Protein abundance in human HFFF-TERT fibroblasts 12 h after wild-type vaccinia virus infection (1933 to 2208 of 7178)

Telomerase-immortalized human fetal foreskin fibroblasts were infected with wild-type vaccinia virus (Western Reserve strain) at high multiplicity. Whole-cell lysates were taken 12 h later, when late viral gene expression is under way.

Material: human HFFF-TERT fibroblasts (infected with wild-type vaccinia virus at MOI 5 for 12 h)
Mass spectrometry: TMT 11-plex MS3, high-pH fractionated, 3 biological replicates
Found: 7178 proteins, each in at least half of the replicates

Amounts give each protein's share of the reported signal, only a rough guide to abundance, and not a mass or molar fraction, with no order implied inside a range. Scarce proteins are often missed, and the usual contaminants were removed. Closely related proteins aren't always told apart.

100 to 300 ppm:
gene	protein id	protein	matched species
AASDHPPT	Q9NRN7	L-aminoadipate-semialdehyde dehydrogenase-phosphopantetheinyl transferase	Homo sapiens
ABHD12	Q8N2K0	Lysophosphatidylserine lipase ABHD12	Homo sapiens
ADA	P00813	Adenosine deaminase	Homo sapiens
AIP	O00170	AH receptor-interacting protein	Homo sapiens
AKAP8	O43823	A-kinase anchor protein 8	Homo sapiens
AKAP8L	Q9ULX6	A-kinase anchor protein 8-like	Homo sapiens
AKR7A2	O43488	Aflatoxin B1 aldehyde reductase member 2	Homo sapiens
ALDH16A1	Q8IZ83	Aldehyde dehydrogenase family 16 member A1	Homo sapiens
ANAPC7	Q9UJX3	Anaphase-promoting complex subunit 7	Homo sapiens
APRT	P07741	Adenine phosphoribosyltransferase	Homo sapiens
ARID4B	Q4LE39	AT-rich interactive domain-containing protein 4B	Homo sapiens
ARL8B	Q9NVJ2	ADP-ribosylation factor-like protein 8B	Homo sapiens
ARMT1	Q9H993	Damage-control phosphatase ARMT1	Homo sapiens
ARRB1	P49407	Beta-arrestin-1	Homo sapiens
ARSB	P15848	Arylsulfatase B	Homo sapiens
ASMTL	O95671	Probable bifunctional dTTP/UTP pyrophosphatase/methyltransferase protein	Homo sapiens
ASPSCR1	Q9BZE9	Tether containing UBX domain for GLUT4	Homo sapiens
ATG7	O95352	Ubiquitin-like modifier-activating enzyme ATG7	Homo sapiens
ATM	Q13315	Serine-protein kinase ATM	Homo sapiens
ATP2C1	P98194	Calcium-transporting ATPase type 2C member 1	Homo sapiens
ATP6V1D	Q9Y5K8	V-type proton ATPase subunit D	Homo sapiens
BCL2L2	Q92843	Bcl-2-like protein 2	Homo sapiens
BMS1	Q14692	Ribosome biogenesis protein BMS1 homolog	Homo sapiens
BOP1	Q14137	Ribosome biogenesis protein BOP1	Homo sapiens
BPNT1	O95861	3'(2'),5'-bisphosphate nucleotidase 1	Homo sapiens
CACNA2D1	P54289	Voltage-dependent calcium channel subunit alpha-2/delta-1	Homo sapiens
CCDC22	O60826	Coiled-coil domain-containing protein 22	Homo sapiens
CCDC50	Q8IVM0	Coiled-coil domain-containing protein 50	Homo sapiens
CCN2	P29279	CCN family member 2	Homo sapiens
CDH13	P55290	Cadherin-13	Homo sapiens
CDH2	P19022	Cadherin-2	Homo sapiens
CERT1	Q9Y5P4	Ceramide transfer protein	Homo sapiens
CFDP1	Q9UEE9	Craniofacial development protein 1	Homo sapiens
CHMP1B	Q7LBR1	Charged multivesicular body protein 1b	Homo sapiens
CLUH	O75153	Clustered mitochondria protein homolog	Homo sapiens
CMTR1	Q8N1G2	Cap-specific mRNA (nucleoside-2'-O-)-methyltransferase 1	Homo sapiens
CNPY2	Q9Y2B0	Protein canopy homolog 2	Homo sapiens
COG1	Q8WTW3	Conserved oligomeric Golgi complex subunit 1	Homo sapiens
COG4	Q9H9E3	Conserved oligomeric Golgi complex subunit 4	Homo sapiens
COLEC12	Q5KU26	Collectin-12	Homo sapiens
CPNE3	O75131	Copine-3	Homo sapiens
CRK	P46108	Adapter molecule crk	Homo sapiens
CRKL	P46109	Crk-like protein	Homo sapiens
CRMP1	Q14194	Dihydropyrimidinase-related protein 1	Homo sapiens
CROCC	Q5TZA2	Rootletin	Homo sapiens
CTNNA2	P26232	Catenin alpha-2	Homo sapiens
CTR9	Q6PD62	RNA polymerase-associated protein CTR9 homolog	Homo sapiens
CWC22	Q9HCG8	Pre-mRNA-splicing factor CWC22 homolog	Homo sapiens
CYC1	P08574	Cytochrome c1, heme protein, mitochondrial	Homo sapiens
CYP51A1	Q16850	Lanosterol 14-alpha demethylase	Homo sapiens
CZIB	Q9NWV4	CXXC motif containing zinc binding protein	Homo sapiens
DAP3	P51398	Small ribosomal subunit protein mS29	Homo sapiens
DARS2	Q6PI48	Aspartate--tRNA ligase, mitochondrial	Homo sapiens
DCAF1	Q9Y4B6	DDB1- and CUL4-associated factor 1	Homo sapiens
DCTN4	Q9UJW0	Dynactin subunit 4	Homo sapiens
DDX10	Q13206	Probable ATP-dependent RNA helicase DDX10	Homo sapiens
DDX20	Q9UHI6	Probable ATP-dependent RNA helicase DDX20	Homo sapiens
DDX27	Q96GQ7	Probable ATP-dependent RNA helicase DDX27	Homo sapiens
DECR2	Q9NUI1	Peroxisomal 2,4-dienoyl-CoA reductase [(3E)-enoyl-CoA-producing]	Homo sapiens
DERA	Q9Y315	Deoxyribose-phosphate aldolase	Homo sapiens
DHX36	Q9H2U1	ATP-dependent DNA/RNA helicase DHX36	Homo sapiens
DIAPH3	Q9NSV4	Protein diaphanous homolog 3	Homo sapiens
DLGAP5	Q15398	Disks large-associated protein 5	Homo sapiens
DNAJC11	Q9NVH1	DnaJ homolog subfamily C member 11	Homo sapiens
DNAJC9	Q8WXX5	DnaJ homolog subfamily C member 9	Homo sapiens
DNM3	Q9UQ16	Dynamin-3	Homo sapiens
DOCK9	Q9BZ29	Dedicator of cytokinesis protein 9	Homo sapiens
DRG1	Q9Y295	Developmentally-regulated GTP-binding protein 1	Homo sapiens
ELOA	Q14241	Elongin-A	Homo sapiens
ELOB	Q15370	Elongin-B	Homo sapiens
EPHA2	P29317	Ephrin type-A receptor 2	Homo sapiens
ERH	P84090	Enhancer of rudimentary homolog	Homo sapiens
ETHE1	O95571	Persulfide dioxygenase ETHE1, mitochondrial	Homo sapiens
EXOSC7	Q15024	Exosome complex component RRP42	Homo sapiens
FAF1	Q9UNN5	FAS-associated factor 1	Homo sapiens
FAM98B	Q52LJ0	Protein FAM98B	Homo sapiens
FHOD1	Q9Y613	FH1/FH2 domain-containing protein 1	Homo sapiens
FKBP8	Q14318	Peptidyl-prolyl cis-trans isomerase FKBP8	Homo sapiens
FRYL	O94915	Protein furry homolog-like	Homo sapiens
GET3	O43681	ATPase GET3	Homo sapiens
GNL3	Q9BVP2	Guanine nucleotide-binding protein-like 3	Homo sapiens
GNS	P15586	N-acetylglucosamine-6-sulfatase	Homo sapiens
GPATCH8	Q9UKJ3	G patch domain-containing protein 8	Homo sapiens
GPX1	P07203	Glutathione peroxidase 1	Homo sapiens
GRB2	P62993	Growth factor receptor-bound protein 2	Homo sapiens
GSTM3	P21266	Glutathione S-transferase Mu 3	Homo sapiens
GTF2F1	P35269	General transcription factor IIF subunit 1	Homo sapiens
H1-10	Q92522	Histone H1.10	Homo sapiens
H6PD	O95479	GDH/6PGL endoplasmic bifunctional protein	Homo sapiens
HEXA	P06865	Beta-hexosaminidase subunit alpha	Homo sapiens
HMGCL	P35914	Hydroxymethylglutaryl-CoA lyase, mitochondrial	Homo sapiens
HMGCS1	Q01581	Hydroxymethylglutaryl-CoA synthase, cytoplasmic	Homo sapiens
HMGN1	P05114	Non-histone chromosomal protein HMG-14	Homo sapiens
HPRT1	P00492	Hypoxanthine-guanine phosphoribosyltransferase	Homo sapiens
IKBKB	O14920	Inhibitor of nuclear factor kappa-B kinase subunit beta	Homo sapiens
ILKAP	Q9H0C8	Integrin-linked kinase-associated serine/threonine phosphatase 2C	Homo sapiens
IRAG1	Q9Y6F6	Inositol 1,4,5-triphosphate receptor associated 1	Homo sapiens
IRF2BPL	Q9H1B7	Probable E3 ubiquitin-protein ligase IRF2BPL	Homo sapiens
IRGQ	Q8WZA9	Immunity-related GTPase family Q protein	Homo sapiens
ISY1	Q9ULR0	Pre-mRNA-splicing factor ISY1 homolog	Homo sapiens
ITCH	Q96J02	E3 ubiquitin-protein ligase Itchy homolog	Homo sapiens
ITGA2	P17301	Integrin alpha-2	Homo sapiens
IWS1	Q96ST2	Protein IWS1 homolog	Homo sapiens
KDM1A	O60341	Lysine-specific histone demethylase 1A	Homo sapiens
KIDINS220	Q9ULH0	Kinase D-interacting substrate of 220 kDa	Homo sapiens
KIF23	Q02241	Kinesin-like protein KIF23	Homo sapiens
KIFBP	Q96EK5	KIF-binding protein	Homo sapiens
LARP4B	Q92615	La-related protein 4B	Homo sapiens
LBR	Q14739	Delta(14)-sterol reductase LBR	Homo sapiens
LIG3	P49916	DNA ligase 3	Homo sapiens
MAP3K20	Q9NYL2	Mitogen-activated protein kinase kinase kinase 20	Homo sapiens
MAP7D3	Q8IWC1	MAP7 domain-containing protein 3	Homo sapiens
MCCC1	Q96RQ3	Methylcrotonoyl-CoA carboxylase subunit alpha, mitochondrial	Homo sapiens
MDN1	Q9NU22	Midasin	Homo sapiens
MINK1	Q8N4C8	Misshapen-like kinase 1	Homo sapiens
MOGS	Q13724	Mannosyl-oligosaccharide glucosidase	Homo sapiens
MRPL12	P52815	Large ribosomal subunit protein bL12m	Homo sapiens
MRTO4	Q9UKD2	mRNA turnover protein 4 homolog	Homo sapiens
MSH3	P20585	DNA mismatch repair protein Msh3	Homo sapiens
MYL9	P24844	Myosin regulatory light polypeptide 9	Homo sapiens
NAA35	Q5VZE5	N-alpha-acetyltransferase 35, NatC auxiliary subunit	Homo sapiens
NAV3	Q8IVL0	Neuron navigator 3	Homo sapiens
NCOA5	Q9HCD5	Nuclear receptor coactivator 5	Homo sapiens
NCOA7	Q8NI08	Nuclear receptor coactivator 7	Homo sapiens
NF2	P35240	Merlin	Homo sapiens
NMT2	O60551	Glycylpeptide N-tetradecanoyltransferase 2	Homo sapiens
NOC2L	Q9Y3T9	Nucleolar complex protein 2 homolog	Homo sapiens
NOL8	Q76FK4	Nucleolar protein 8	Homo sapiens
NPC1	O15118	NPC intracellular cholesterol transporter 1	Homo sapiens
OAS3	Q9Y6K5	2'-5'-oligoadenylate synthase 3	Homo sapiens
OPG039	P04297	Interferon antagonist OPG040	Vaccinia virus
OPG054	Q89121	Serine/threonine-protein kinase 2	Vaccinia virus
OPG089	Q80HX0	Putative nuclease OPG089	Vaccinia virus
OPG111	P68698	DNA topoisomerase 1B	Vaccinia virus
OPG148	P68710	DNA polymerase processivity factor component OPG148	Vaccinia virus
OPG159	P24760	Protein OPG159	Vaccinia virus
OPG160	P68615	DNA packaging protein OPG160	Vaccinia virus
OPG165	P24762	Protein OPG165	Vaccinia virus
OPG171	Q76ZN5	Profilin	Vaccinia virus
OPG178	Q80HT9	Thymidylate kinase	Vaccinia virus
OPG201	P25212	Interleukin-1-binding protein	Vaccinia virus
OPG208	P15058	Serine proteinase inhibitor 1	Vaccinia virus
OSBPL11	Q9BXB4	Oxysterol-binding protein-related protein 11	Homo sapiens
P3H4	Q92791	Endoplasmic reticulum protein SC65	Homo sapiens
PAF1	Q8N7H5	RNA polymerase II-associated factor 1 homolog	Homo sapiens
PANK4	Q9NVE7	4'-phosphopantetheine phosphatase	Homo sapiens
PBDC1	Q9BVG4	Protein PBDC1	Homo sapiens
PC	P11498	Pyruvate carboxylase, mitochondrial	Homo sapiens
PCMT1	P22061	Protein-L-isoaspartate(D-aspartate) O-methyltransferase	Homo sapiens
PCYT1A	P49585	Choline-phosphate cytidylyltransferase A	Homo sapiens
PDE5A	O76074	cGMP-specific 3',5'-cyclic phosphodiesterase	Homo sapiens
PEA15	Q15121	Astrocytic phosphoprotein PEA-15	Homo sapiens
PEX14	O75381	Peroxisomal membrane protein PEX14	Homo sapiens
PFDN6	O15212	Prefoldin subunit 6	Homo sapiens
PGLS	O95336	6-phosphogluconolactonase	Homo sapiens
PGRMC1	O00264	Membrane-associated progesterone receptor component 1	Homo sapiens
PGRMC2	O15173	Membrane-associated progesterone receptor component 2	Homo sapiens
PHF6	Q8IWS0	PHD finger protein 6	Homo sapiens
PHIP	Q8WWQ0	PH-interacting protein	Homo sapiens
PKN1	Q16512	Serine/threonine-protein kinase N1	Homo sapiens
PLEKHA2	Q9HB19	Pleckstrin homology domain-containing family A member 2	Homo sapiens
PNPLA6	Q8IY17	Patatin-like phospholipase domain-containing protein 6	Homo sapiens
POLR1A	O95602	DNA-directed RNA polymerase I subunit RPA1	Homo sapiens
PPIE	Q9UNP9	Peptidyl-prolyl cis-trans isomerase E	Homo sapiens
PPIP5K2	O43314	Inositol hexakisphosphate and diphosphoinositol-pentakisphosphate kinase 2	Homo sapiens
PPP1R12C	Q9BZL4	Protein phosphatase 1 regulatory subunit 12C	Homo sapiens
PPP1R13L	Q8WUF5	RelA-associated inhibitor	Homo sapiens
PPP1R9B	Q96SB3	Neurabin-2	Homo sapiens
PPP2R1B	P30154	Serine/threonine-protein phosphatase 2A 65 kDa regulatory subunit A beta isoform	Homo sapiens
PPP3CA	Q08209	Protein phosphatase 3 catalytic subunit alpha	Homo sapiens
PQBP1	O60828	Polyglutamine-binding protein 1	Homo sapiens
PRKAA1	Q13131	5'-AMP-activated protein kinase catalytic subunit alpha-1	Homo sapiens
PRKACA	P17612	cAMP-dependent protein kinase catalytic subunit alpha	Homo sapiens
PRKCD	Q05655	Protein kinase C delta type	Homo sapiens
PSMB2	P49721	Proteasome subunit beta type-2	Homo sapiens
PSMB3	P49720	Proteasome subunit beta type-3	Homo sapiens
PSMB4	P28070	Proteasome subunit beta type-4	Homo sapiens
PSMB6	P28072	Proteasome subunit beta type-6	Homo sapiens
PSMD5	Q16401	26S proteasome non-ATPase regulatory subunit 5	Homo sapiens
PSME3	P61289	Proteasome activator complex subunit 3	Homo sapiens
PTGES2	Q9H7Z7	Prostaglandin E synthase 2	Homo sapiens
PTGR1	Q14914	Prostaglandin reductase 1	Homo sapiens
PTK2	Q05397	Focal adhesion kinase 1	Homo sapiens
RAB12	Q6IQ22	Ras-related protein Rab-12	Homo sapiens
RAB8A	P61006	Ras-related protein Rab-8A	Homo sapiens
RALB	P11234	Ras-related protein Ral-B	Homo sapiens
RAPH1	Q70E73	Ras-associated and pleckstrin homology domains-containing protein 1	Homo sapiens
RAVER1	Q8IY67	Ribonucleoprotein PTB-binding 1	Homo sapiens
RBBP5	Q15291	Retinoblastoma-binding protein 5	Homo sapiens
RBM15	Q96T37	RNA-binding protein 15	Homo sapiens
RCN3	Q96D15	Reticulocalbin-3	Homo sapiens
RELCH	Q9P260	RAB11-binding protein RELCH	Homo sapiens
REPS1	Q96D71	RalBP1-associated Eps domain-containing protein 1	Homo sapiens
RIC8A	Q9NPQ8	Chaperone Ric-8A	Homo sapiens
RIPOR1	Q6ZS17	Rho family-interacting cell polarization regulator 1	Homo sapiens
RNMT	O43148	mRNA cap guanine-N(7) methyltransferase	Homo sapiens
ROBO1	Q9Y6N7	Roundabout homolog 1	Homo sapiens
RPF2	Q9H7B2	Ribosome production factor 2 homolog	Homo sapiens
RPL11	P62913	Large ribosomal subunit protein uL5	Homo sapiens
RPS14	P62263	Small ribosomal subunit protein uS11	Homo sapiens
RRP1B	Q14684	Ribosomal RNA processing protein 1 homolog B	Homo sapiens
S100A13	Q99584	Protein S100-A13	Homo sapiens
SCARB2	Q14108	Lysosome membrane protein 2	Homo sapiens
SEC23B	Q15437	Protein transport protein Sec23B	Homo sapiens
SEH1L	Q96EE3	Nucleoporin SEH1	Homo sapiens
SEPTIN10	Q9P0V9	Septin-10	Homo sapiens
SERPINB8	P50452	Serpin B8	Homo sapiens
SERPINE2	P07093	Glia-derived nexin	Homo sapiens
SF3B6	Q9Y3B4	Splicing factor 3B subunit 6	Homo sapiens
SH2D4A	Q9H788	SH2 domain-containing protein 4A	Homo sapiens
SH3KBP1	Q96B97	SH3 domain-containing kinase-binding protein 1	Homo sapiens
SLC16A3	O15427	Monocarboxylate transporter 4	Homo sapiens
SLC4A1AP	Q9BWU0	Kanadaptin	Homo sapiens
SLFN5	Q08AF3	Schlafen family member 5	Homo sapiens
SLIRP	Q9GZT3	SRA stem-loop-interacting RNA-binding protein, mitochondrial	Homo sapiens
SMAD2	Q15796	Mothers against decapentaplegic homolog 2	Homo sapiens
SMAP2	Q8WU79	Stromal membrane-associated protein 2	Homo sapiens
SMC5	Q8IY18	Structural maintenance of chromosomes protein 5	Homo sapiens
SMC6	Q96SB8	Structural maintenance of chromosomes protein 6	Homo sapiens
SMG8	Q8ND04	Nonsense-mediated mRNA decay factor SMG8	Homo sapiens
SNRNP40	Q96DI7	U5 small nuclear ribonucleoprotein 40 kDa protein	Homo sapiens
SNX27	Q96L92	Sorting nexin-27	Homo sapiens
SOAT1	P35610	Sterol O-acyltransferase 1	Homo sapiens
SREK1	Q8WXA9	Splicing regulatory glutamine/lysine-rich protein 1	Homo sapiens
SRGAP1	Q7Z6B7	SLIT-ROBO Rho GTPase-activating protein 1	Homo sapiens
SRPK2	P78362	SRSF protein kinase 2	Homo sapiens
SRSF10	O75494	Serine/arginine-rich splicing factor 10	Homo sapiens
SRSF2	Q01130	Serine/arginine-rich splicing factor 2	Homo sapiens
SRSF9	Q13242	Serine/arginine-rich splicing factor 9	Homo sapiens
STAG1	Q8WVM7	Cohesin subunit SA-1	Homo sapiens
STK39	Q9UEW8	STE20/SPS1-related proline-alanine-rich protein kinase	Homo sapiens
STRIP1	Q5VSL9	Striatin-interacting protein 1	Homo sapiens
SUN1	O94901	SUN domain-containing protein 1	Homo sapiens
SYAP1	Q96A49	Synapse-associated protein 1	Homo sapiens
TBC1D15	Q8TC07	TBC1 domain family member 15	Homo sapiens
TBC1D2	Q9BYX2	TBC1 domain family member 2A	Homo sapiens
TBL3	Q12788	Transducin beta-like protein 3	Homo sapiens
TCF20	Q9UGU0	Transcription factor 20	Homo sapiens
TECR	Q9NZ01	Very-long-chain enoyl-CoA reductase	Homo sapiens
TIGAR	Q9NQ88	Fructose-2,6-bisphosphatase TIGAR	Homo sapiens
TIMP3	P35625	Metalloproteinase inhibitor 3	Homo sapiens
TMEM214	Q6NUQ4	Transmembrane protein 214	Homo sapiens
TMTC3	Q6ZXV5	Protein O-mannosyl-transferase TMTC3	Homo sapiens
TMX1	Q9H3N1	Thioredoxin-related transmembrane protein 1	Homo sapiens
TMX2	Q9Y320	Thioredoxin-related transmembrane protein 2	Homo sapiens
TNPO2	O14787	Transportin-2	Homo sapiens
TOMM34	Q15785	Mitochondrial import receptor subunit TOM34	Homo sapiens
TRIM16	O95361	Tripartite motif-containing protein 16	Homo sapiens
TRPV2	Q9Y5S1	Transient receptor potential cation channel subfamily V member 2	Homo sapiens
TSG101	Q99816	Tumor susceptibility gene 101 protein	Homo sapiens
TUBA3E	Q6PEY2	Tubulin alpha-3E chain	Homo sapiens
TUBGCP2	Q9BSJ2	Gamma-tubulin complex component 2	Homo sapiens
TWF2	Q6IBS0	Twinfilin-2	Homo sapiens
UAP1	Q16222	UDP-N-acetylhexosamine pyrophosphorylase	Homo sapiens
UBXN4	Q92575	UBX domain-containing protein 4	Homo sapiens
USE1	Q9NZ43	Vesicle transport protein USE1	Homo sapiens
USP53	Q70EK8	Ubiquitin carboxyl-terminal hydrolase 53	Homo sapiens
UTP6	Q9NYH9	U3 small nucleolar RNA-associated protein 6 homolog	Homo sapiens
VACWR175	P31037	Protein A49R	Vaccinia virus
VPS11	Q9H270	Vacuolar protein sorting-associated protein 11 homolog	Homo sapiens
VPS16	Q9H269	Vacuolar protein sorting-associated protein 16 homolog	Homo sapiens
VPS39	Q96JC1	Vam6/Vps39-like protein	Homo sapiens
VPS50	Q96JG6	Syndetin	Homo sapiens
WASH2P	Q6VEQ5	WAS protein family homolog 2	Homo sapiens
WASHC2C	Q9Y4E1	WASH complex subunit 2C	Homo sapiens
WDR12	Q9GZL7	Ribosome biogenesis protein WDR12	Homo sapiens
WDR33	Q9C0J8	pre-mRNA 3' end processing protein WDR33	Homo sapiens
WDR70	Q9NW82	WD repeat-containing protein 70	Homo sapiens
WDR82	Q6UXN9	WD repeat-containing protein 82	Homo sapiens
YES1	P07947	Tyrosine-protein kinase Yes	Homo sapiens
YKT6	O15498	Synaptobrevin homolog YKT6	Homo sapiens
YME1L1	Q96TA2	ATP-dependent zinc metalloprotease YME1L1	Homo sapiens
ZC2HC1A	Q96GY0	Zinc finger C2HC domain-containing protein 1A	Homo sapiens
ZC3H11A	O75152	Zinc finger CCCH domain-containing protein 11A	Homo sapiens
ZMYND11	Q15326	Zinc finger MYND domain-containing protein 11	Homo sapiens
ZNF598	Q86UK7	E3 ubiquitin-protein ligase ZNF598	Homo sapiens